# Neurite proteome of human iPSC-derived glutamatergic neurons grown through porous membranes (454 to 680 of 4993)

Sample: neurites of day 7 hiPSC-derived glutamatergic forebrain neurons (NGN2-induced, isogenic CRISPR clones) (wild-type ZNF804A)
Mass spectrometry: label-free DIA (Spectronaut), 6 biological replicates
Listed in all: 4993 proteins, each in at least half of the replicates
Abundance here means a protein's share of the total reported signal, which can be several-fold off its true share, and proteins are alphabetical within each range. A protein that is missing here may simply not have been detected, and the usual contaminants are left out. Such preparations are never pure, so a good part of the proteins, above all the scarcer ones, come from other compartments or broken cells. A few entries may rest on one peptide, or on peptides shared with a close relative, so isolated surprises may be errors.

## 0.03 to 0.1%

| gene | name | annotated in |
| --- | --- | --- |
| AARS1 | Alanine--tRNA ligase, cytoplasmic | cytoplasm and nucleus |
| ACAA2 | 3-ketoacyl-CoA thiolase, mitochondrial | mitochondrion |
| ACAT1 | Acetyl-CoA acetyltransferase, mitochondrial | mitochondrion |
| ACOT7L | Putative cytosolic acyl coenzyme A thioester hydrolase-like | cytoplasm |
| ACP1 | Low molecular weight phosphotyrosine protein phosphatase | cytoplasm |
| ACTA1 | Actin, alpha skeletal muscle | cytoplasm and cytoskeleton |
| ACTN1 | Alpha-actinin-1 | cytoplasm and cytoskeleton |
| AHSA1 | Activator of 90 kDa heat shock protein ATPase homolog 1 | cytoplasm and cytosol |
| AK1 | Adenylate kinase isoenzyme 1 | cytoplasm |
| AKR1A1 | Aldo-keto reductase family 1 member A1 | cytoplasm and cytosol |
| ALDH2 | Aldehyde dehydrogenase, mitochondrial | mitochondrion |
| ALDOC | Fructose-bisphosphate aldolase C |  |
| ANK2 | Ankyrin-2 | cytoplasm and cytoskeleton |
| AP2A2 | AP-2 complex subunit alpha-2 | cell membrane and membrane |
| AP2M1 | AP-2 complex subunit mu | cell membrane and membrane |
| APEX1 | DNA repair nuclease/redox regulator APEX1 | nucleus and nucleolus |
| ARCN1 | Coatomer subunit delta | cytoplasm and Golgi |
| ARPC3 | Actin-related protein 2/3 complex subunit 3 | cytoplasm and cytoskeleton |
| ARPC5 | Actin-related protein 2/3 complex subunit 5 | cytoplasm and cytoskeleton |
| ASNS | Asparagine synthetase [glutamine-hydrolyzing] |  |
| ASS1 | Argininosuccinate synthase | cytoplasm and cytosol |
| ATAT1 | Alpha-tubulin N-acetyltransferase 1 | cytoplasm and membrane |
| ATP5PD | ATP synthase peripheral stalk subunit d, mitochondrial | mitochondrion |
| ATP6V0A1 | V-type proton ATPase 116 kDa subunit a 1 | cytoplasmic vesicle and clathrin-coated vesicle membrane |
| ATP6V0D1 | V-type proton ATPase subunit d 1 | membrane and lysosome |
| BLVRA | Biliverdin reductase A | cytoplasm and cytosol |
| BTBD17 | BTB/POZ domain-containing protein 17 | secreted |
| BZW1 | eIF5-mimic protein 2 |  |
| CADM1 | Cell adhesion molecule 1 |  |
| CANX | Calnexin | endoplasmic reticulum and mitochondrion |
| CARS1 | Cysteine--tRNA ligase, cytoplasmic | cytoplasm |
| CD63 | CD63 antigen | cell membrane and lysosome |
| CDH2 | Cadherin-2 | cell membrane and sarcolemma |
| CNN3 | Calponin-3 |  |
| CNTN1 | Contactin-1 | cell membrane |
| COPB2 | Coatomer subunit beta' | cytoplasm and cytosol |
| CORO1A | Coronin-1A | cytoplasm and cytoskeleton |
| CORO1B | Coronin-1B | cytoplasm and cytoskeleton |
| CORO7-PAM16 | Coronin |  |
| COX4I1 | Cytochrome c oxidase subunit 4 isoform 1, mitochondrial | mitochondrion |
| CPE | Carboxypeptidase E | cytoplasmic vesicle and secretory vesicle |
| CPNE3 | Copine-3 | nucleus and cytoplasm |
| CSNK2A1 | Casein kinase II subunit alpha | nucleus |
| CTNNB1 | Catenin beta-1 | cytoplasm and nucleus |
| CTNND1 | Catenin delta-1 | cell junction and adherens junction |
| CTPS1 | CTP synthase 1 | cytoplasm and cytosol |
| CXADR | Coxsackievirus and adenovirus receptor | cell membrane and basolateral cell membrane |
| CYB5B | Cytochrome b5 type B | mitochondrion |
| CYP51A1 | Lanosterol 14-alpha demethylase | endoplasmic reticulum and microsome membrane |
| DARS1 | Aspartate--tRNA ligase, cytoplasmic | cytoplasm and cytosol |
| DCTN3 | Dynactin subunit 3 | cytoplasm and cytoskeleton |
| DDB1 | DNA damage-binding protein 1 | cytoplasm and nucleus |
| DDOST | Dolichyl-diphosphooligosaccharide--protein glycosyltransferase 48 kDa subunit | endoplasmic reticulum |
| DLAT | Dihydrolipoyllysine-residue acetyltransferase component of pyruvate dehydrogenase complex, mitochondrial | mitochondrion |
| DNM1L | Dynamin-1-like protein | cytoplasm and cytosol |
| DYNC1LI2 | Cytoplasmic dynein 1 light intermediate chain 2 | cytoplasm and cytoskeleton |
| EIF2S1 | Eukaryotic translation initiation factor 2 subunit 1 | cytoplasm and stress granule |
| EIF3H | Eukaryotic translation initiation factor 3 subunit H | cytoplasm |
| EIF4A3 | Eukaryotic initiation factor 4A-III | nucleus and cytoplasm |
| EIF4G2 | Eukaryotic translation initiation factor 4 gamma 2 |  |
| EIF5A2 | Eukaryotic translation initiation factor 5A-2 | cytoplasm and nucleus |
| ELAVL1 | ELAV-like protein 1 | cytoplasm and nucleus |
| ELAVL2 | ELAV-like protein 2 |  |
| ETF1 | Eukaryotic peptide chain release factor subunit 1 | cytoplasm |
| FH | Fumarate hydratase, mitochondrial | mitochondrion and cytoplasm |
| G6PD | Glucose-6-phosphate 1-dehydrogenase | cytoplasm and cytosol |
| GAA | Lysosomal alpha-glucosidase | lysosome |
| GDI1 | Rab GDP dissociation inhibitor alpha | cytoplasm and Golgi |
| GLRX3 | Glutaredoxin-3 | cytoplasm and cytosol |
| GLUD1 | Glutamate dehydrogenase 1, mitochondrial | mitochondrion and endoplasmic reticulum |
| GNA11 | Guanine nucleotide-binding protein subunit alpha-11 | cell membrane and cytoplasm |
| GNAS | Guanine nucleotide-binding protein G(s) subunit alpha isoforms short | cell membrane |
| GRB2 | Growth factor receptor-bound protein 2 | nucleus and cytoplasm |
| GSK3B | Glycogen synthase kinase-3 beta | cytoplasm and nucleus |
| GSTO1 | Glutathione S-transferase omega-1 | cytoplasm and cytosol |
| GSTP1 | Glutathione S-transferase P | cytoplasm and mitochondrion |
| H1-4/H1-3/H1-2 | Histone H1.4 | nucleus and chromosome |
| HAGH | Hydroxyacylglutathione hydrolase, mitochondrial | mitochondrion and cytoplasm |
| HINT1 | Adenosine 5'-monophosphoramidase HINT1 | cytoplasm and nucleus |
| HKDC1 | Hexokinase HKDC1 | cytoplasm and mitochondrion |
| HMGB3 | High mobility group protein B3 | nucleus and chromosome |
| HNRNPA0 | Heterogeneous nuclear ribonucleoprotein A0 | nucleus |
| HNRNPL | Heterogeneous nuclear ribonucleoprotein L | nucleus and nucleoplasm |
| HNRNPUL2 | Heterogeneous nuclear ribonucleoprotein U-like protein 2 | nucleus |
| HSD17B10 | 3-hydroxyacyl-CoA dehydrogenase type-2 | mitochondrion |
| HSPE1-MOB4 | 10 kDa heat shock protein, mitochondrial |  |
| IDH2 | Isocitrate dehydrogenase [NADP], mitochondrial | mitochondrion |
| IMMT | MICOS complex subunit MIC60 | mitochondrion |
| IPO7 | Importin-7 | cytoplasm and nucleus |
| KHDRBS1 | KH domain-containing, RNA-binding, signal transduction-associated protein 1 | nucleus and cytoplasm |
| KIF13A | Kinesin-like protein KIF13A | cytoplasm and cytoskeleton |
| KLC4 | Kinesin light chain 4 | cytoplasm and cytoskeleton |
| KPNA3 | Importin subunit alpha-4 | cytoplasm and nucleus |
| KRT19 | Keratin, type I cytoskeletal 19 |  |
| KRT8 | Keratin, type II cytoskeletal 8 | cytoplasm and nucleus |
| LAMP1 | Lysosome-associated membrane glycoprotein 1 | lysosome and endosome membrane |
| LANCL1 | Glutathione S-transferase LANCL1 | cytoplasm and cell membrane |
| LIN28A | Protein lin-28 homolog A | cytoplasm and rough endoplasmic reticulum |
| LIN7C | Protein lin-7 homolog C | cell membrane and basolateral cell membrane |
| LMAN2 | Vesicular integral-membrane protein VIP36 | endoplasmic reticulum and Golgi |
| LRRC59 | Leucine-rich repeat-containing protein 59 | microsome membrane and endoplasmic reticulum |
| MACROH2A1 | Core histone macro-H2A.1 | nucleus and chromosome |
| MAP1S | Microtubule-associated protein 1S | nucleus and cytoplasm |
| MAP2K2 | Dual specificity mitogen-activated protein kinase kinase 2 | cytoplasm and membrane |
| MAPRE2 | Microtubule-associated protein RP/EB family member 2 | cytoplasm and cytoskeleton |
| MT-CO2 | Cytochrome c oxidase subunit 2 | mitochondrion |
| MTHFD1 | C-1-tetrahydrofolate synthase, cytoplasmic | cytoplasm |
| MYADM | Myeloid-associated differentiation marker | membrane |
| NAP1L1 | Nucleosome assembly protein 1-like 1 | nucleus and melanosome |
| NARS1 | Asparagine--tRNA ligase, cytoplasmic | cytoplasm |
| NCALD | Neurocalcin-delta |  |
| NCSTN | Nicastrin | membrane and cytoplasmic vesicle membrane |
| NDRG4 | Protein NDRG4 |  |
| NDUFS1 | NADH-ubiquinone oxidoreductase 75 kDa subunit, mitochondrial | mitochondrion |
| NECAP1 | Adaptin ear-binding coat-associated protein 1 | cytoplasmic vesicle and clathrin-coated vesicle membrane |
| NONO | Non-POU domain-containing octamer-binding protein | nucleus and nucleolus |
| NUDC | Nuclear migration protein nudC | cytoplasm and cytoskeleton |
| NUTF2 | Nuclear transport factor 2 | cytoplasm and cytosol |
| OAT | Ornithine aminotransferase, mitochondrial | mitochondrion |
| OLA1 | Obg-like ATPase 1 | cytoplasm and nucleus |
| OXSR1 | Serine/threonine-protein kinase OSR1 | cytoplasm |
| P2RX3 | P2X purinoceptor 3 | cell membrane |
| PARP1 | Poly [ADP-ribose] polymerase 1 | chromosome and nucleus |
| PCMT1 | Protein-L-isoaspartate(D-aspartate) O-methyltransferase | cytoplasm and cytosol |
| PCYOX1 | Prenylcysteine oxidase 1 | lysosome |
| PDCD6IP | Programmed cell death 6-interacting protein | cytoplasm and cytosol |
| PDHB | Pyruvate dehydrogenase E1 component subunit beta, mitochondrial | mitochondrion |
| PFAS | Phosphoribosylformylglycinamidine synthase | cytoplasm |
| PGLS | 6-phosphogluconolactonase | cytoplasm |
| PPIE | Peptidyl-prolyl cis-trans isomerase E | nucleus |
| PPP1CC | Serine/threonine-protein phosphatase PP1-gamma catalytic subunit | cytoplasm and nucleus |
| PPP3CB | Serine/threonine-protein phosphatase 2B catalytic subunit beta isoform | cytoplasm |
| PRKAR2A | cAMP-dependent protein kinase type II-alpha regulatory subunit | cytoplasm and cell membrane |
| PRMT1 | Protein arginine N-methyltransferase 1 | nucleus and nucleoplasm |
| PRMT5 | Protein arginine N-methyltransferase 5 | cytoplasm and nucleus |
| PRPF19 | Pre-mRNA-processing factor 19 | nucleus and nucleoplasm |
| PSAP | Prosaposin | lysosome and secreted |
| PSMA5 | Proteasome subunit alpha type-5 | cytoplasm and nucleus |
| PSMB3 | Proteasome subunit beta type-3 | cytoplasm and nucleus |
| PSMC6 | 26S proteasome regulatory subunit 10B | cytoplasm and nucleus |
| PSMD11 | 26S proteasome non-ATPase regulatory subunit 11 | nucleus and cytoplasm |
| PSMD12 | 26S proteasome non-ATPase regulatory subunit 12 |  |
| PSMD3 | 26S proteasome non-ATPase regulatory subunit 3 |  |
| PTBP2 | Polypyrimidine tract-binding protein 2 | nucleus |
| RAB1B | Ras-related protein Rab-1B | cytoplasm and membrane |
| RAB3A | Ras-related protein Rab-3A | cytoplasm and cytosol |
| RABL3 | Rab-like protein 3 |  |
| RARS1 | Arginine--tRNA ligase, cytoplasmic | cytoplasm and cytosol |
| RNH1 | Ribonuclease inhibitor | cytoplasm and nucleus |
| RPL10A | Large ribosomal subunit protein uL1 | cytoplasm |
| RPL24 | Large ribosomal subunit protein eL24 | cytoplasm |
| RPL34 | Large ribosomal subunit protein eL34 | cytoplasm and cytosol |
| RPL9 | Large ribosomal subunit protein uL6 | cytoplasm |
| RPS26 | Small ribosomal subunit protein eS26 | cytoplasm and cytosol |
| RPS9 | Small ribosomal subunit protein uS4 | cytoplasm and nucleus |
| RSF1 | Remodeling and spacing factor 1 | nucleus |
| RTCB | RNA-splicing ligase RtcB homolog | nucleus and cytoplasm |
| RTN3 | Reticulon-3 | endoplasmic reticulum and Golgi |
| SAFB | Scaffold attachment factor B1 | nucleus |
| SARNP | SAP domain-containing ribonucleoprotein | nucleus |
| SCARB2 | Lysosome membrane protein 2 | lysosome |
| SCRN1 | Secernin-1 | cytoplasm |
| SEC31A | Protein transport protein Sec31A | cytoplasm and cytoplasmic vesicle |
| SEPTIN11 | Septin-11 | cytoplasm and cytoskeleton |
| SEPTIN6 | Septin-6 | cytoplasm and cytoskeleton |
| SF3B2 | Splicing factor 3B subunit 2 | nucleus |
| SGTA | Small glutamine-rich tetratricopeptide repeat-containing protein alpha | cytoplasm and nucleus |
| SLC25A13 | Electrogenic aspartate/glutamate antiporter SLC25A13, mitochondrial | mitochondrion |
| SLC25A24 | Mitochondrial adenyl nucleotide antiporter SLC25A24 | mitochondrion |
| SLC3A2 | Amino acid transporter heavy chain SLC3A2 | apical cell membrane and cell membrane |
| SOD1 | Superoxide dismutase [Cu-Zn] | cytoplasm and nucleus |
| SPTBN1 | Spectrin beta chain, non-erythrocytic 1 | cytoplasm and cytoskeleton |
| SRM | Spermidine synthase |  |
| STRAP | Serine-threonine kinase receptor-associated protein | cytoplasm and nucleus |
| STX1B | Syntaxin-1B | membrane and nucleus |
| SUGT1 | Protein SGT1 homolog | cytoplasm and nucleus |
| SYT1 | Synaptotagmin-1 | cytoplasmic vesicle and secretory vesicle membrane |
| TFG | Protein TFG | endoplasmic reticulum |
| TP53I11 | Tumor protein p53-inducible protein 11 | membrane |
| TPP2 | Tripeptidyl-peptidase 2 | cytoplasm and nucleus |
| TRA2B | Transformer-2 protein homolog beta | nucleus |
| TRIM2 | Tripartite motif-containing protein 2 |  |
| TUBB4A | Tubulin beta-4A chain | cytoplasm and cytoskeleton |
| TXNDC17 | Thioredoxin domain-containing protein 17 | cytoplasm |
| TXNL1 | Thioredoxin-like protein 1 | cytoplasm and nucleus |
| UBE2K | Ubiquitin-conjugating enzyme E2 K | cytoplasm |
| UBE2V1 | Ubiquitin-conjugating enzyme E2 variant 1 | nucleus |
| UBQLN1 | Ubiquilin-1 | cytoplasm and nucleus |
| UQCRC1 | Cytochrome b-c1 complex subunit 1, mitochondrial | mitochondrion |
| VAPA | Vesicle-associated membrane protein-associated protein A | endoplasmic reticulum and cell membrane |

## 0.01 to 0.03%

| gene | protein | annotated in |
| --- | --- | --- |
| APRT | Adenine phosphoribosyltransferase | cytoplasm |
| ATP5PB | ATP synthase peripheral stalk subunit b, mitochondrial | mitochondrion |
| ATXN10 | Ataxin-10 | cytoplasm and perinuclear region |
| CARM1 | Histone-arginine methyltransferase CARM1 | nucleus and cytoplasm |
| CIAPIN1 | Anamorsin | cytoplasm and nucleus |
| COPZ1 | Coatomer subunit zeta-1 | cytoplasm and Golgi |
| DHX15 | ATP-dependent RNA helicase DHX15 | nucleus and nucleolus |
| EIF4G1 | Eukaryotic translation initiation factor 4 gamma 1 | cytoplasm and nucleus |
| EIF5A | Eukaryotic translation initiation factor 5A-1 | cytoplasm and nucleus |
| ERP44 | Endoplasmic reticulum resident protein 44 | endoplasmic reticulum |
| FAU | Ubiquitin-like FUBI-ribosomal protein eS30 fusion protein | cytoplasm and nucleus |
| GET3 | ATPase GET3 | cytoplasm and endoplasmic reticulum |
| GPC2 | Glypican-2 | cell membrane and secreted |
| LIN7A | Protein lin-7 homolog A | cell membrane and basolateral cell membrane |
| MACF1 | Microtubule-actin cross-linking factor 1, isoforms 6/7 |  |
| MAPK1 | Mitogen-activated protein kinase 1 | cytoplasm and cytoskeleton |
| MYH11 | Myosin-11 | melanosome |
| NFASC | Neurofascin | cell membrane and cell junction |
| PFDN2 | Prefoldin subunit 2 | nucleus and cytoplasm |
| PRMT3 | Protein arginine N-methyltransferase 3 | cytoplasm and cytosol |
| PSMD1 | 26S proteasome non-ATPase regulatory subunit 1 |  |
| QDPR | Dihydropteridine reductase |  |
| RAB10 | Ras-related protein Rab-10 | cytoplasmic vesicle membrane and Golgi |
| RAB18 | Ras-related protein Rab-18 | endoplasmic reticulum and Golgi |
| RAB5A | Ras-related protein Rab-5A | cell membrane and early endosome membrane |
| RPL38 | Large ribosomal subunit protein eL38 | cytoplasm |
| RPL7A | Large ribosomal subunit protein eL8 | cytoplasm |
| RPS11 | Small ribosomal subunit protein uS17 | cytoplasm and nucleus |
| RPS7 | Small ribosomal subunit protein eS7 | cytoplasm and cytoskeleton |
| SLC25A6 | ADP/ATP translocase 3 | mitochondrion and membrane |
| SNX12 | Sorting nexin-12 | membrane |
| SRSF11 | Serine/arginine-rich splicing factor 11 | nucleus |
| STX7 | Syntaxin-7 | early endosome membrane |
| SUB1 | Activated RNA polymerase II transcriptional coactivator p15 | nucleus |
| SUCLA2 | Succinate--CoA ligase [ADP-forming] subunit beta, mitochondrial | mitochondrion |
| UBA2 | SUMO-activating enzyme subunit 2 | cytoplasm and nucleus |
| VAT1L | Synaptic vesicle membrane protein VAT-1 homolog-like |  |